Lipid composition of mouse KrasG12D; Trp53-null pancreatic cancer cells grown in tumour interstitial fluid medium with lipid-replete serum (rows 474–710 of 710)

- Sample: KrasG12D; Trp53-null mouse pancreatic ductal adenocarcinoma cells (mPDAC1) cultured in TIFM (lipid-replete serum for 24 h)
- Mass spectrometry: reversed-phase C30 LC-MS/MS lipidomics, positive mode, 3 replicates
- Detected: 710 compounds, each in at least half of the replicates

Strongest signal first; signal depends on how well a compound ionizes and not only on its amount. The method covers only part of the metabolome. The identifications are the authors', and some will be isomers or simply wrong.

TG 16:1_16:1_18:3; TG 18:4_19:0_19:0; TG 20:0_20:1_20:3; PA O-16:2_20:3; PC 39:7; Cer 18:2;O2/23:0; LPE 20:3; PE 42:6; PC O-37:8; PC P-39:10; TG 22:6_40:0; TG O-13:0_19:1_22:5; TG 18:2_20:2_20:3; PC O-36:1; LPC 20:3; TG O-18:0_14:0_16:0; SM 42:0;O2; SPB 20:0;O2; CAR 16:0; PE O-34:1; PE P-20:3_22:6; SM 43:1;O2.
PE 42:5; SM 52:2;O3; BMP 22:6_22:6; PC 41:7; PC 36:6; DG 18:1_18:2; TG 20:3_22:4_22:5; DG 18:1_22:6; PE 23:4; DG O-17:1_20:1; TG O-22:1_12:1_16:0; TG 16:1_16:1_17:1; CE 26:5; TG 18:0_30:1; PC O-31:1; PE 39:3; PE O-34:4; PC O-33:0; PE O-38:6; SM 52:3;O3; DG 16:0_18:1; SM 35:2;O2.
PC 44:5; LPC 17:1; PC O-36:6; PC 37:1; LPE 20:5; LPC P-20:5; SM 32:0;O2; TG 14:0_16:1_22:6; PE 18:2_20:4; HexCer 20:0;O2/20:4; SM 22:1;O3; PC 44:10; PE 39:5; PC 42:3; PE P-20:1_22:5; TG O-16:1_14:0_16:0; LPE 18:0; PC O-35:7; PE P-16:0_16:0; PE 42:1; PE O-36:1; TG 22:4_37:1.
TG 14:0_14:0_16:1; PC 44:12; HexCer 18:1;O2/21:0; CE 24:3; Hex2Cer 18:1;O2/24:0; HexCer 19:1;O2/24:1; PC 35:6; BMP 22:5_22:6; PC 36:5; TG O-32:1_22:6; DG 18:0_20:4; PC 41:6; TG O-18:0_14:1_16:1; PC O-36:0; TG 18:2_22:6_22:6; Hex2Cer 40:1;O2; PC 39:4; CE 24:6; TG O-14:0_18:0_22:4; TG O-18:0_14:0_14:0; PE-Cer 16:1;O2/19:0; SM 39:1;O3.
HexCer 18:1;O2/14:0; PE 36:6; TG O-16:0_22:5_22:6; TG O-12:1_6:0_22:4; PC O-40:4; DG 16:0_20:3; HexCer 42:3;O2; SM 43:4;O3; PE 40:8; PC O-39:8; PC 31:3; DG O-17:1_22:1: detected in 2 of 3; PE 39:7; PC 31:2; DG O-12:0_22:0; PC P-20:0; LPC 22:4; PG 16:0_18:1; PC O-18:4/18:2; DG 18:0_18:1; Cer 19:1;O2/24:1; TG O-9:0_16:0_29:1.
LPC O-18:2; TG 22:6_34:4; TG P-9:0_9:0_20:3; LPC P-22:6; TG O-16:0_18:1_20:1; TG P-14:2_18:1_22:0; PC 20:4_21:0; PC O-35:1; DG 16:0_22:6; PC 19:0_18:1; HexCer 18:1;O2/18:4; TG O-4:0_16:0_18:4; PC 39:6; TG O-16:0_18:1_22:4; PA O-22:3_18:1; DG 17:0; LPC P-16:2; PE O-18:2_20:1; DG 18:0_18:2; DG O-15:1_20:1: detected in 2 of 3; SM 18:1;O2/17:0; HexCer 42:1;O2.
PC O-39:5; LPC P-18:3; MG O-24:6; DG 18:0_20:3; DG 17:0_20:4; DG 11:0_13:0; SM 18:1;O2/23:0; CAR 14:0; PC 39:3; PC 19:2; DG 18:0_18:0: detected in 2 of 3; TG O-16:0_16:0_20:4; PC O-39:9; Cer 18:1;O2/20:0; PC 41:5; SM 35:1;O2; SM 19:2;O2; TG O-18:0_18:0_22:5; PE 34:4; PE 38:6; PE 18:3_20:4; PC 34:5.
PE P-18:0/16:0; PC O-13:0/22:1; PC 29:2; TG O-16:0_22:5_22:5; TG O-43:7_15:0; SM 18:2;O2/24:2; PC O-40:8; PC 37:8; TG O-18:0_16:0_22:4; PE 32:2; SM 18:2;O2/18:0; TG O-20:1_16:1_22:5; MG 15:1; TG 17:0_32:1; MG P-15:2; PC O-18:3/16:0; PC 44:6; DG 20:1_20:4; PC O-38:3; TG O-16:0_22:4_22:5; TG O-18:1_16:0_16:3; Cer 18:1;O2/24:0.
TG 52:7; LPC 16:0; LPC P-20:4; PC 31:1; PC 32:3; TG O-16:0_18:1_22:1; TG 14:0_15:0_16:0: detected in 2 of 3; PA O-4:0_15:0; TG 12:0_16:3_20:0; LPC 20:1; TG O-16:0_18:0_20:4; PC 30:3; PC O-37:4; LPC 20:5; TG O-18:1_18:1_22:6; PC O-18:4/22:1; PC 29:0; TG 18:1_20:2_22:5; PC 40:9; TG O-16:1_22:3_22:4; TG O-38:3_16:0; TG 18:1_20:4_21:1.
PC 17:0_22:6; TG 12:0_18:3_20:0; PE 38:8; PC O-31:0; PC O-38:2; PC O-40:3; TG O-20:1_16:1_18:1; PC O-37:9; PE P-18:0_23:1; PC 28:1; PC O-33:1; CAR 13:0; TG 16:0_18:0_18:3; LPC O-22:6; TG O-18:0_18:1_22:4; TG O-20:0_16:2_18:1; PC 32:4; DG O-16:0_22:5; TG 16:0_18:3_20:0; TG O-16:0_16:0_18:3; HexCer 42:4;O2: detected in 2 of 3; PC O-32:3.
PC 36:7; PE 18:3_18:2; PE 18:3_16:0: detected in 2 of 3; PC 35:3; DG O-18:0_22:5; DG O-18:0_22:6; PC 33:5: detected in 2 of 3; HexCer 18:1;O2/22:3: detected in 2 of 3; TG 18:0_20:0_20:6: detected in 2 of 3; DG O-18:1_22:6; PC 37:9; TG 16:1_18:2_18:3; PE 40:9; PE O-16:1_18:3: detected in 2 of 3; PC 34:6; PC 33:6: detected in 2 of 3; PE P-18:3_22:6.